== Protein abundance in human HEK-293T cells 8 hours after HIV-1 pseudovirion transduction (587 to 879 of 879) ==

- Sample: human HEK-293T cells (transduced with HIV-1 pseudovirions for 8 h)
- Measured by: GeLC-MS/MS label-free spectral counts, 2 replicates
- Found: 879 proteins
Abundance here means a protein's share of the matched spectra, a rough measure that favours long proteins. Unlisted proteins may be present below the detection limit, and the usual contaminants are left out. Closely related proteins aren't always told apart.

- PYCR1, Pyrroline-5-carboxylate reductase 1, mitochondrial [330 ppm]
- RPL35A, Large ribosomal subunit protein eL33 [330 ppm]
- PPA1, Inorganic pyrophosphatase [330 ppm]
- ALDH9A1, 4-trimethylaminobutyraldehyde dehydrogenase [330 ppm]
- SMC4, Structural maintenance of chromosomes protein 4 [330 ppm]
- PRRC2A, Protein PRRC2A [330 ppm]
- ADRM1, Proteasomal ubiquitin receptor ADRM1 [330 ppm]
- UBE2N, Ubiquitin-conjugating enzyme E2 N [330 ppm]
- SEPTIN7, Septin-7 [330 ppm]
- MCM5, DNA replication licensing factor MCM5 [330 ppm]
- PSMC5, 26S proteasome regulatory subunit 8 [330 ppm]
- FLNC, Filamin-C [320 ppm]
- KRT18, Keratin, type I cytoskeletal 18 [320 ppm]
- DDX42, ATP-dependent RNA helicase DDX42 [320 ppm]
- HYOU1, Hypoxia up-regulated protein 1 [320 ppm]
- POLR1A, DNA-directed RNA polymerase I subunit RPA1 [320 ppm]
- AIFM1, Apoptosis-inducing factor 1, mitochondrial [320 ppm]
- PSMC6, 26S proteasome regulatory subunit 10B [320 ppm]
- UTP20, Small subunit processome component 20 homolog [320 ppm]
- UBE2S, Ubiquitin-conjugating enzyme E2 S [320 ppm]
- SMN1, Survival motor neuron protein [320 ppm]
- BMS1, Ribosome biogenesis protein BMS1 homolog [320 ppm]
- SYNCRIP, Heterogeneous nuclear ribonucleoprotein Q [310 ppm]
- RPL9, Large ribosomal subunit protein uL6 [310 ppm]
- GARS1, Glycine--tRNA ligase [310 ppm]
- CCAR2, Cell cycle and apoptosis regulator protein 2 [310 ppm]
- TARS1, Threonine--tRNA ligase 1, cytoplasmic [310 ppm]
- PDE12, 2',5'-phosphodiesterase 12 [310 ppm]
- PRPF8, Pre-mRNA-processing-splicing factor 8 [310 ppm]
- NOC3L, Nucleolar complex protein 3 homolog [310 ppm]
- TXNDC5, Thioredoxin domain-containing protein 5 [310 ppm]
- SON, Protein SON [310 ppm]
- USP10, Ubiquitin carboxyl-terminal hydrolase 10 [300 ppm]
- PKN2, Serine/threonine-protein kinase N2 [300 ppm]
- SF3B3, Splicing factor 3B subunit 3 [300 ppm]
- GIGYF2, GRB10-interacting GYF protein 2 [290 ppm]
- GMPS, GMP synthase [glutamine-hydrolyzing] [290 ppm]
- MACF1, Microtubule-actin cross-linking factor 1, isoforms 1/2/3/4/5 [290 ppm]
- HAX1, HCLS1-associated protein X-1 [290 ppm]
- IK, Protein Red [290 ppm]
- SUPT16H, FACT complex subunit SPT16 [290 ppm]
- CNOT1, CCR4-NOT transcription complex subunit 1 [290 ppm]
- ATP6V1G1, V-type proton ATPase subunit G 1 [290 ppm]
- CCDC47, PAT complex subunit CCDC47 [290 ppm]
- GEMIN5, Gem-associated protein 5 [290 ppm]
- DSG2, Desmoglein-2 [290 ppm]
- PAFAH1B3, Platelet-activating factor acetylhydrolase IB subunit alpha1 [290 ppm]
- UBE2V2, Ubiquitin-conjugating enzyme E2 variant 2 [290 ppm]
- NUP214, Nuclear pore complex protein Nup214 [290 ppm]
- CYCS, Cytochrome c [290 ppm]
- FHL1, Four and a half LIM domains protein 1 [280 ppm]
- ATXN2L, Ataxin-2-like protein [280 ppm]
- STAU1, Double-stranded RNA-binding protein Staufen homolog 1 [280 ppm]
- PNO1, RNA-binding protein PNO1 [280 ppm]
- ACTN1, Alpha-actinin-1 [280 ppm]
- SART3, Spliceosome associated factor 3, U4/U6 recycling protein [280 ppm]
- ADD1, Alpha-adducin [280 ppm]
- DDX52, Probable ATP-dependent RNA helicase DDX52 [280 ppm]
- EIF3G, Eukaryotic translation initiation factor 3 subunit G [280 ppm]
- RSL24D1, Probable ribosome biogenesis protein RLP24 [280 ppm]
- CLPP, ATP-dependent Clp protease proteolytic subunit, mitochondrial [280 ppm]
- PITRM1, Presequence protease, mitochondrial [280 ppm]
- NAA10, N-alpha-acetyltransferase 10 [270 ppm]
- PGAM5, Serine/threonine-protein phosphatase PGAM5, mitochondrial [270 ppm]
- ADSS2, Adenylosuccinate synthetase isozyme 2 [270 ppm]
- NOP16, Nucleolar protein 16 [270 ppm]
- SUB1, Activated RNA polymerase II transcriptional coactivator p15 [270 ppm]
- PRPF40A, Pre-mRNA-processing factor 40 homolog A [270 ppm]
- IGF2BP3, Insulin-like growth factor 2 mRNA-binding protein 3 [270 ppm]
- RPE, Ribulose-phosphate 3-epimerase [270 ppm]
- KRT8, Keratin, type II cytoskeletal 8 [270 ppm]
- FH, Fumarate hydratase, mitochondrial [270 ppm]
- RNF114, E3 ubiquitin-protein ligase RNF114 [270 ppm]
- SEC13, Protein SEC13 homolog [270 ppm]
- ARPC3, Actin-related protein 2/3 complex subunit 3 [270 ppm]
- CAT, Catalase [270 ppm]
- MACROH2A1, Core histone macro-H2A.1 [270 ppm]
- ACACA, Acetyl-CoA carboxylase 1 [270 ppm]
- YBX3, Y-box-binding protein 3 [260 ppm]
- OTUD6B, Deubiquitinase OTUD6B [260 ppm]
- CPSF2, Cleavage and polyadenylation specificity factor subunit 2 [260 ppm]
- CFL2, Cofilin-2 [260 ppm]
- FUBP3, Far upstream element-binding protein 3 [260 ppm]
- GLUD1, Glutamate dehydrogenase 1, mitochondrial [260 ppm]
- CAP1, Adenylyl cyclase-associated protein 1 [260 ppm]
- SRSF5, Serine/arginine-rich splicing factor 5 [260 ppm]
- MTREX, Exosome RNA helicase MTR4 [260 ppm]
- PPP5C, Serine/threonine-protein phosphatase 5 [260 ppm]
- ECI1, Enoyl-CoA delta isomerase 1, mitochondrial [250 ppm]
- GDI1, Rab GDP dissociation inhibitor alpha [250 ppm]
- NUP155, Nuclear pore complex protein Nup155 [250 ppm]
- TCOF1, Treacle protein [250 ppm]
- RPS23, Small ribosomal subunit protein uS12 [250 ppm]
- SNRPN, Small nuclear ribonucleoprotein-associated protein N [250 ppm]
- GOT2, Aspartate aminotransferase, mitochondrial [250 ppm]
- PDCD5, Programmed cell death protein 5 [250 ppm]
- RPL7L1, Ribosomal protein uL30-like [240 ppm]
- ZCCHC8, Zinc finger CCHC domain-containing protein 8 [240 ppm]
- DCTN2, Dynactin subunit 2 [240 ppm]
- CROCC, Rootletin [240 ppm]
- DDX46, Probable ATP-dependent RNA helicase DDX46 [240 ppm]
- HGS, Hepatocyte growth factor-regulated tyrosine kinase substrate [240 ppm]
- C11orf98, Uncharacterized protein C11orf98 [240 ppm]
- ATP6V1E1, V-type proton ATPase subunit E 1 [240 ppm]
- PRPF4, U4/U6 small nuclear ribonucleoprotein Prp4 [240 ppm]
- FABP5, Fatty acid-binding protein 5 [240 ppm]
- PSAT1, Phosphoserine aminotransferase [230 ppm]
- DYNC1I2, Cytoplasmic dynein 1 intermediate chain 2 [230 ppm]
- TBC1D4, TBC1 domain family member 4 [230 ppm]
- SRCAP, Helicase SRCAP [230 ppm]
- ATP2A2, Sarcoplasmic/endoplasmic reticulum calcium ATPase 2 [230 ppm]
- IPO7, Importin-7 [230 ppm]
- NUP98, Nuclear pore complex protein Nup98-Nup96 [230 ppm]
- PITPNB, Phosphatidylinositol transfer protein beta isoform [230 ppm]
- ZPR1, Zinc finger protein ZPR1 [230 ppm]
- SEPTIN9, Septin-9 [230 ppm]
- PYCR2, Pyrroline-5-carboxylate reductase 2 [230 ppm]
- ETFA, Electron transfer flavoprotein subunit alpha, mitochondrial [230 ppm]
- TPM3, Tropomyosin alpha-3 chain [220 ppm]
- G3BP2, Ras GTPase-activating protein-binding protein 2 [220 ppm]
- TTC1, Tetratricopeptide repeat protein 1 [220 ppm]
- FMR1, Fragile X messenger ribonucleoprotein 1 [220 ppm]
- MCMBP, Mini-chromosome maintenance complex-binding protein [220 ppm]
- DLST, Dihydrolipoyllysine-residue succinyltransferase component of 2-oxoglutarate dehydrogenase complex, mitochondrial [220 ppm]
- ZNF207, BUB3-interacting and GLEBS motif-containing protein ZNF207 [220 ppm]
- ATP6V1B2, V-type proton ATPase subunit B, brain isoform [220 ppm]
- NXF1, Nuclear RNA export factor 1 [220 ppm]
- ABT1, Activator of basal transcription 1 [220 ppm]
- CTNND1, Catenin delta-1 [220 ppm]
- SNX2, Sorting nexin-2 [220 ppm]
- PGD, 6-phosphogluconate dehydrogenase, decarboxylating [220 ppm]
- UBTF, Nucleolar transcription factor 1 [220 ppm]
- WBP11, WW domain-binding protein 11 [220 ppm]
- SEPTIN2, Septin-2 [210 ppm]
- NELFE, Negative elongation factor E [210 ppm]
- ACAT2, Acetyl-CoA acetyltransferase, cytosolic [210 ppm]
- PDCD11, Protein RRP5 homolog [210 ppm]
- TNKS1BP1, 182 kDa tankyrase-1-binding protein [210 ppm]
- EIF3J, Eukaryotic translation initiation factor 3 subunit J [210 ppm]
- SMARCC1, SWI/SNF complex subunit SMARCC1 [210 ppm]
- DLAT, Dihydrolipoyllysine-residue acetyltransferase component of pyruvate dehydrogenase complex, mitochondrial [210 ppm]
- RACK1, Small ribosomal subunit protein RACK1 [210 ppm]
- GRPEL1, GrpE protein homolog 1, mitochondrial [210 ppm]
- SAFB2, Scaffold attachment factor B2 [200 ppm]
- ISYNA1, Inositol-3-phosphate synthase 1 [200 ppm]
- RPAP3, RNA polymerase II-associated protein 3 [200 ppm]
- NDUFB10, NADH dehydrogenase [ubiquinone] 1 beta subcomplex subunit 10 [200 ppm]
- TNPO1, Transportin-1 [200 ppm]
- NOP58, Nucleolar protein 58 [200 ppm]
- PSMD9, 26S proteasome non-ATPase regulatory subunit 9 [200 ppm]
- PGP, Glycerol-3-phosphate phosphatase [200 ppm]
- HECTD1, E3 ubiquitin-protein ligase HECTD1 [200 ppm]
- AGK, Acylglycerol kinase, mitochondrial [200 ppm]
- LAP3, Cytosol aminopeptidase [190 ppm]
- ATG3, Ubiquitin-like-conjugating enzyme ATG3 [190 ppm]
- PSMD11, 26S proteasome non-ATPase regulatory subunit 11 [190 ppm]
- RAC1, Ras-related C3 botulinum toxin substrate 1 [190 ppm]
- EIF3I, Eukaryotic translation initiation factor 3 subunit I [190 ppm]
- RPS13, Small ribosomal subunit protein uS15 [190 ppm]
- HDGF, Hepatoma-derived growth factor [190 ppm]
- HMGB2, High mobility group protein B2 [190 ppm]
- PFDN2, Prefoldin subunit 2 [190 ppm]
- DSP, Desmoplakin [190 ppm]
- RBM42, RNA-binding protein 42 [180 ppm]
- AKAP1, A-kinase anchor protein 1, mitochondrial [180 ppm]
- SRRM1, Serine/arginine repetitive matrix protein 1 [180 ppm]
- BSG, Basigin [180 ppm]
- ZFR, Zinc finger RNA-binding protein [180 ppm]
- ADSL, Adenylosuccinate lyase [180 ppm]
- ATP6V1A, V-type proton ATPase catalytic subunit A [180 ppm]
- FLII, Protein flightless-1 homolog [180 ppm]
- UBQLN1, Ubiquilin-1 [180 ppm]
- RPL30, Large ribosomal subunit protein eL30 [180 ppm]
- PLIN3, Perilipin-3 [180 ppm]
- PELP1, Proline-, glutamic acid- and leucine-rich protein 1 [180 ppm]
- RALY, RNA-binding protein Raly [180 ppm]
- XPO5, Exportin-5 [180 ppm]
- AKR7A2, Aflatoxin B1 aldehyde reductase member 2 [180 ppm]
- DHFR, Dihydrofolate reductase [180 ppm]
- PSMA2, Proteasome subunit alpha type-2 [180 ppm]
- COLGALT1, Procollagen galactosyltransferase 1 [170 ppm]
- EIF3B, Eukaryotic translation initiation factor 3 subunit B [170 ppm]
- TOMM70, Mitochondrial import receptor subunit TOM70 [170 ppm]
- BRIX1, Ribosome biogenesis protein BRX1 homolog [170 ppm]
- APEH, Acylamino-acid-releasing enzyme [170 ppm]
- UTP3, Something about silencing protein 10 [160 ppm]
- TXLNA, Alpha-taxilin [160 ppm]
- CD2BP2, CD2 antigen cytoplasmic tail-binding protein 2 [160 ppm]
- TIMM50, Mitochondrial import inner membrane translocase subunit TIM50 [160 ppm]
- GNB2, Guanine nucleotide-binding protein G(I)/G(S)/G(T) subunit beta-2 [160 ppm]
- SEC23IP, SEC23-interacting protein [160 ppm]
- KLC2, Kinesin light chain 2 [160 ppm]
- AMPD2, AMP deaminase 2 [160 ppm]
- CENPV, Centromere protein V [160 ppm]
- VBP1, Prefoldin subunit 3 [160 ppm]
- COPB2, Coatomer subunit beta' [160 ppm]
- TOP1, DNA topoisomerase 1 [160 ppm]
- TST, Thiosulfate sulfurtransferase [160 ppm]
- DCTN1, Dynactin subunit 1 [160 ppm]
- ACP1, Low molecular weight phosphotyrosine protein phosphatase [150 ppm]
- EP400, E1A-binding protein p400 [150 ppm]
- MRI1, Methylthioribose-1-phosphate isomerase [150 ppm]
- LSM12, Protein LSM12 [140 ppm]
- EXOSC10, Exosome complex component 10 [140 ppm]
- NOLC1, Nucleolar and coiled-body phosphoprotein 1 [140 ppm]
- RCC2, Protein RCC2 [140 ppm]
- WTAP, Pre-mRNA-splicing regulator WTAP [140 ppm]
- NEFM, Neurofilament medium polypeptide [140 ppm]
- ELAC2, Zinc phosphodiesterase ELAC protein 2 [140 ppm]
- TRIP6, Thyroid receptor-interacting protein 6 [140 ppm]
- FARSB, Phenylalanine--tRNA ligase beta subunit [140 ppm]
- GTPBP4, Nucleolar GTP-binding protein 1 [140 ppm]
- MPHOSPH10, U3 small nucleolar ribonucleoprotein protein MPP10 [140 ppm]
- GAPVD1, GTPase-activating protein and VPS9 domain-containing protein 1 [140 ppm]
- UBAP2L, Ubiquitin-associated protein 2-like [140 ppm]
- SMARCA4, SWI/SNF-related matrix-associated actin-dependent regulator of chromatin subfamily A member 4 [140 ppm]
- THOC1, THO complex subunit 1 [140 ppm]
- HDDC2, 5'-deoxynucleotidase HDDC2 [140 ppm]
- SURF6, Surfeit locus protein 6 [140 ppm]
- BRD2, Bromodomain-containing protein 2 [140 ppm]
- XPO1, Exportin-1 [140 ppm]
- UPF1, Regulator of nonsense transcripts 1 [140 ppm]
- AFDN, Afadin [140 ppm]
- HMGB3, High mobility group protein B3 [140 ppm]
- H1-3, Histone H1.3 [130 ppm]
- VDAC2, Non-selective voltage-gated ion channel VDAC2 [130 ppm]
- VDAC1, Non-selective voltage-gated ion channel VDAC1 [130 ppm]
- GTF2F1, General transcription factor IIF subunit 1 [120 ppm]
- HCCS, Holocytochrome c-type synthase [120 ppm]
- CPNE3, Copine-3 [120 ppm]
- CCS, Copper chaperone for superoxide dismutase [120 ppm]
- GFM1, Elongation factor G, mitochondrial [120 ppm]
- UNC45A, Protein unc-45 homolog A [120 ppm]
- NOL6, Nucleolar protein 6 [120 ppm]
- ZYX, Zyxin [120 ppm]
- PRCC, Proline-rich protein PRCC [120 ppm]
- U2SURP, U2 snRNP-associated SURP motif-containing protein [120 ppm]
- MAPK3, Mitogen-activated protein kinase 3 [120 ppm]
- UCHL3, Ubiquitin carboxyl-terminal hydrolase isozyme L3 [120 ppm]
- GGA1, ADP-ribosylation factor-binding protein GGA1 [120 ppm]
- UBE2O, (E3-independent) E2 ubiquitin-conjugating enzyme [120 ppm]
- SEPTIN6, Septin-6 [120 ppm]
- SLK, STE20-like serine/threonine-protein kinase [120 ppm]
- NCAPH, Condensin complex subunit 2 [110 ppm]
- RAB1B, Ras-related protein Rab-1B [110 ppm]
- HSPE1, 10 kDa heat shock protein, mitochondrial [110 ppm]
- SSRP1, FACT complex subunit SSRP1 [110 ppm]
- MTHFD2, Bifunctional methylenetetrahydrofolate dehydrogenase/cyclohydrolase, mitochondrial [110 ppm]
- EXOSC1, Exosome complex component CSL4 [99 ppm]
- SF3A2, Splicing factor 3A subunit 2 [99 ppm]
- FAM50A, Protein FAM50A [98 ppm]
- FOXK1, Forkhead box protein K1 [98 ppm]
- SRM, Spermidine synthase [97 ppm]
- ZC3H11A, Zinc finger CCCH domain-containing protein 11A [97 ppm]
- ARPC4, Actin-related protein 2/3 complex subunit 4 [97 ppm]
- IQGAP1, Ras GTPase-activating-like protein IQGAP1 [97 ppm]
- SPTBN2, Spectrin beta chain, non-erythrocytic 2 [96 ppm]
- PRDX2, Peroxiredoxin-2 [96 ppm]
- POLR2B, DNA-directed RNA polymerase II subunit RPB2 [95 ppm]
- ANXA1, Annexin A1 [95 ppm]
- DRG1, Developmentally-regulated GTP-binding protein 1 [80 ppm]
- ZNF428, Zinc finger protein 428 [80 ppm]
- STXBP2, Syntaxin-binding protein 2 [79 ppm]
- PRRC2C, Protein PRRC2C [79 ppm]
- BAG6, Large proline-rich protein BAG6 [79 ppm]
- NOP53, Ribosome biogenesis protein NOP53 [79 ppm]
- EEA1, Early endosome antigen 1 [79 ppm]
- TP53BP1, TP53-binding protein 1 [78 ppm]
- CTTN, Src substrate cortactin [78 ppm]
- ALDH1B1, Aldehyde dehydrogenase X, mitochondrial [78 ppm]
- ARID1A, AT-rich interactive domain-containing protein 1A [78 ppm]
- PNPT1, Polyribonucleotide nucleotidyltransferase 1, mitochondrial [77 ppm]
- SEC31A, Protein transport protein Sec31A [77 ppm]
- LMNA, Prelamin-A/C [77 ppm]
- AK1, Adenylate kinase isoenzyme 1 [77 ppm]
- TRA2A, Transformer-2 protein homolog alpha [76 ppm]
- UTRN, Utrophin [76 ppm]
- SAP18, Histone deacetylase complex subunit SAP18 [76 ppm]
- USP39, U4/U6.U5 tri-snRNP-associated protein 2 [76 ppm]
- NDRG1, Protein NDRG1 [60 ppm]
- NOC2L, Nucleolar complex protein 2 homolog [60 ppm]
- HK2, Hexokinase-2 [60 ppm]
- MAD1L1, Mitotic spindle assembly checkpoint protein MAD1 [60 ppm]
- ASPM, Abnormal spindle-like microcephaly-associated protein [60 ppm]
- TSC2, Tuberin [59 ppm]
- SERBP1, Plasminogen activator inhibitor 1 RNA-binding protein [59 ppm]
- TOP2A, DNA topoisomerase 2-alpha [59 ppm]
- PIGR, Polymeric immunoglobulin receptor [59 ppm]
- NEB, Nebulin [58 ppm]
- ASS1, Argininosuccinate synthase [58 ppm]
- ANKHD1, Ankyrin repeat and KH domain-containing protein 1 [58 ppm]
- ANXA6, Annexin A6 [57 ppm]
- KMT2C, Histone-lysine N-methyltransferase 2C [57 ppm]